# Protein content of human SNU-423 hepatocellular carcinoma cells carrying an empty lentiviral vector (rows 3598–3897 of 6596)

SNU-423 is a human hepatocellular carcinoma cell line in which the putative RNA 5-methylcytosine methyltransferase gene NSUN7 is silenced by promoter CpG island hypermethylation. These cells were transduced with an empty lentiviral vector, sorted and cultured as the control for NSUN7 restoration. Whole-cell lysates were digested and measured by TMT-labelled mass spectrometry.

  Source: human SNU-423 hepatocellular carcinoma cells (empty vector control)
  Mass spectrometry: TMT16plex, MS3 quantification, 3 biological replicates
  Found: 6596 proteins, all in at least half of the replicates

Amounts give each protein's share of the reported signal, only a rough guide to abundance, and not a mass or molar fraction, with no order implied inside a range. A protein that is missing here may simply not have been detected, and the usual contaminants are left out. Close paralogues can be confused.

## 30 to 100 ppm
  AAMDC
  AASDHPPT
  ACAA1
  ACSS3
  ACTR8
  AGMAT
  AGPAT2
  AK6
  ALDH3B1
  ANAPC5
  ANKMY2
  ANKRD54
  ANPEP
  APLP2
  APOOL
  APPL2
  ARFGEF3
  ARGLU1
  ARID2
  ARL6IP4
  ARMC8
  ARPC5L
  ARSB
  ASGR1
  ASGR2
  ATP5MK
  ATP6V1F
  BAZ2A
  BCAT1
  BCKDHA
  BLOC1S5
  BLTP3B
  C8orf82
  CACTIN
  CALCOCO2
  CAMK4
  CAMSAP2
  CAMSAP3
  CASP8
  CBL
  CBX8
  CCDC12
  CCDC25
  CCDC51
  CCDC9
  CCDC93
  CDC20
  CDC42EP4
  CDK13
  CDK5RAP2
  CENPV
  CEP43
  CHD2
  CHEK2
  CHLSN
  CHTOP
  CIAO1
  CKS2
  CLGN
  CLIC3
  CLMN
  CMSS1
  COA7
  COASY
  COL1A2
  COQ8A
  COX6B1
  CRACD
  CTTNBP2NL
  CXXC1
  DAD1
  DAPK1
  DAPK3
  DCAKD
  DCUN1D1
  DDA1
  DDX3Y
  DHX33
  DOCK1
  DPF2
  DR1
  DRAP1
  DTNA
  DYNLRB1
  DYNLT3
  EHBP1L1
  EIF2B5
  EIF4ENIF1
  ENOPH1
  EPB41L3
  ERGIC2
  ETFDH
  EXOSC1
  EXOSC5
  FAM114A2
  FAM83D
  FBXW11
  FDFT1
  FHL3
  FRAS1
  FTO
  FZD2
  GAMT
  GID8
  GLE1
  GNAI1
  GNAQ
  GOLGA1
  GPRC5C
  GPSM1
  GRWD1
  GTPBP3
  GULP1
  HDAC7
  HLA-B
  HLTF
  HMMR
  HPF1
  HSPA13
  IFIT5
  IL17RA
  IL1RAP
  INTS10
  INTS5
  IRGQ
  ISCA2
  ISCU
  KCMF1
  KIAA1217
  KIF13A
  KIF1C
  KIFC3
  KLHL4
  KNSTRN
  KPNA1
  L2HGDH
  LGALS8
  LLPH
  MACO1
  MACROD1
  MAGI1
  MAGT1
  MALT1
  MAPK9
  MAZ
  MB21D2
  MBNL1
  MED24
  MFF
  MGAT2
  MIDEAS
  MIOS
  MLLT1
  MLST8
  MNAT1
  MPG
  MRM3
  MRPL43
  MRPL53
  MRPL57
  MRPS18C
  MRPS24
  MRPS34
  MSI1
  MT2A
  MTG2
  MTIF3
  MTMR1
  MTPAP
  MTPN
  MVK
  MYO1D
  NCBP2
  NCDN
  NDUFS7
  NEMF
  NR3C1
  NSRP1
  NUB1
  NUDT11
  NUF2
  NUP58
  OSGEP
  OTULIN
  PAIP2
  PAK4
  PALM
  PANK2
  PARP14
  PAXBP1
  PCBD1
  PCF11
  PDF
  PDK1
  PDXK
  PECR
  PEX14
  PFKFB2
  PGK2
  PHPT1
  PHRF1
  PLA2G15
  PLGRKT
  PNKP
  POGLUT1
  POLR2L
  PROM1
  PSG9
  PUM2
  QNG1
  RAB11FIP1
  RAB22A
  RAB33B
  RAB4A
  RAPGEF6
  RBM45
  RECQL5
  RMDN3
  RPIA
  RPRD1A
  RPUSD2
  RRAD
  RRP36
  RXRA
  S100A16
  SAAL1
  SBNO1
  SCAF4
  SCFD2
  SDF2
  SELENOT
  SF3B4
  SGPP1
  SH3BP5L
  SLBP
  SLC12A7
  SLC16A1
  SLC25A4
  SLC33A1
  SLC38A1
  SLC4A2
  SLC7A1
  SLFN11
  SLFN5
  SMG5
  SMN1
  SMNDC1
  SNRPF
  SNX17
  SPAG1
  SPC25
  SPOUT1
  SREK1
  STARD13
  STC2
  STK24
  STRIP1
  STX16
  SYVN1
  SZRD1
  TACC2
  TADA3
  TBC1D9B
  TBCC
  TBL1XR1
  TCIRG1
  TEFM
  THADA
  TIMM9
  TMEM160
  TMEM263
  TOM1L1
  TOMM20
  TOR1AIP2
  TPST1
  TRAFD1
  TRAPPC1
  TRMT61A
  TRUB1
  TTC27
  TUFT1
  UBE2S
  UBP1
  UBXN6
  UCK2
  USP13
  UXS1
  VTI1B
  WARS2
  WBP2
  WDR89
  XIAP
  ZC2HC1A
  ZCCHC3
  ZFYVE19
  ZHX2
  ZMYM4
  ZNF24
  ZNF48
  ZNHIT2